== Metabolites of date palm (Phoenix dactylifera) fruit by negative-mode LC-MS ==

Extracts of mature date fruit (peel and flesh) from many varieties and countries were analysed by reversed-phase liquid chromatography–tandem mass spectrometry in negative ion mode. This mode favours acidic compounds such as free fatty acids, organic acids and phenolic acids. Values are pooled across varieties and across both dried marketed and fresh-picked fruit.

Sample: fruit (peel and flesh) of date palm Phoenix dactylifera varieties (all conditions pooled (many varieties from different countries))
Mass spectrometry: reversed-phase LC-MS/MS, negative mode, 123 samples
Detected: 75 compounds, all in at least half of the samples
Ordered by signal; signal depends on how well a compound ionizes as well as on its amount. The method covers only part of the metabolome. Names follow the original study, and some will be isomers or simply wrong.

Linoleic acid
Palmitic acid
Oleic acid
Citric acid
Pyroglutamic acid
Stearic acid [seen in 71 of 123]
FA 18:3
13-HODE or 9-HODE
FA 17:0
Palmitoleic acid
Uridine
FA 20:1
MG 18:2
12,13-DiHOME
Ferulic acid
FA 17:1
LPA 16:0
Palmitoyl ethanolamide
MG 18:1 [seen in 122 of 123]
2-Isopropylmalic acid
2-Hydroxypalmitic acid [seen in 121 of 123]
Oleoyl ethanolamide
LPI 16:0 (tentative) [seen in 122 of 123]
FA 19:1
2-Hydroxystearic acid [seen in 120 of 123]
FA 20:2
Sinapic acid [seen in 122 of 123]
4-Hydroxycinnamic acid
2-Methylcitric acid
Pseudouridine
9,10-DiHOME [seen in 62 of 123]
N-Acetylphenylalanine
Vanillin [seen in 120 of 123]
MG 16:0 [seen in 71 of 123]
Inosine [seen in 121 of 123]
Chrysoeriol
Abscisic acid [seen in 122 of 123]
Orotic acid [seen in 113 of 123]
Histidine [seen in 85 of 123]
2-Hydroxy-3-methylvaleric acid
2-Hydroxyisocaproic acid
2-Hydroxyisovaleric acid
LPE 16:0 [seen in 115 of 123]
Pinoresinol [seen in 120 of 123]
N-Acetyltyrosine [seen in 121 of 123]
3-(4-Hydroxyphenyl)lactic acid [seen in 120 of 123]
Phenyllactic acid
Kaempferol 3-glucoside [seen in 110 of 123]
FA 20:3 [seen in 121 of 123]
Hypoxanthine [seen in 117 of 123]
Vanillic acid
Cinnamic acid [seen in 111 of 123]
LPI 18:0 [seen in 113 of 123]
3-Hydroxyisovaleric acid [seen in 121 of 123]
FA 8:0 [seen in 62 of 123]
Syringic acid [seen in 122 of 123]
Isovaleric acid [seen in 111 of 123]
4-Pyridoxic acid [seen in 107 of 123]
LPG 16:0 (tentative) [seen in 70 of 123]
MG 18:3 [seen in 71 of 123]
LPI 18:2 (tentative) [seen in 70 of 123]
FA 6:0 [seen in 62 of 123]
3-Hydroxydecanoic acid
N-Acetylmethionine [seen in 115 of 123]
5-Methyluridine [seen in 120 of 123]
3-Hydroxyoctanoic acid [seen in 121 of 123]
N-Acetyltaurine [seen in 71 of 123]
8-Hydroxyoctanoic acid [seen in 117 of 123]
Pyroglutamylvaline [seen in 118 of 123]
LPI 18:1 (tentative) [seen in 65 of 123]
Dihydroferulic acid [seen in 116 of 123]
4-Methyl-2-oxopentanoic acid [seen in 111 of 123]
Secoisolariciresinol [seen in 65 of 123]
Luteolin [seen in 68 of 123]
3-Methyl-2-oxopentanoic acid [seen in 99 of 123]

Free linoleic, palmitic and oleic acids lead the list, followed by citric acid. Oxidised linoleic acid products (HODE and DiHOME), monoacylglycerols and phenylpropanoids such as ferulic and sinapic acid are also detected. Abscisic acid, a plant hormone involved in fruit ripening, is detected at low level.